rpl26 Ribosomal protein L26 in Danio rerio

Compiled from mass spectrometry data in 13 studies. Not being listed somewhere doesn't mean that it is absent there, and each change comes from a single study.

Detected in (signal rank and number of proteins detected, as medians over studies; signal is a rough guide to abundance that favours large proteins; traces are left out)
liver; rank 120 of 5200 (1 study)
embryo; rank 150 of 1500 (3 studies, 150 to 180)
endothelial cells; rank 200 of 2000 (1 study)
larval trunk; rank 350 of 5700 (1 study)
larva; rank 340 of 3700 (2 studies, 250 to 430)
PAC2 cells; rank 520 of 6400 (1 study)
ventricle; rank 730 of 5000 (1 study)
atrium; rank 780 of 5300 (1 study)
medulla oblongata; rank 330 of 580 (1 study)
telencephalon; rank 400 of 700 (1 study)
sperm; rank 1700 of 4700 (1 study)

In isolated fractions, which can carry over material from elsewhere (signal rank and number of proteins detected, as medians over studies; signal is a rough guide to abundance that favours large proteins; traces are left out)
lens, cortex; rank 200 of 1600 (1 study)
lens, nucleus; rank 360 of 1500 (1 study)

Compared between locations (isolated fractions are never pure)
lens of adult wild-type AB zebrafish | lens nucleus vs lens cortex | 2.9× lower (n=3)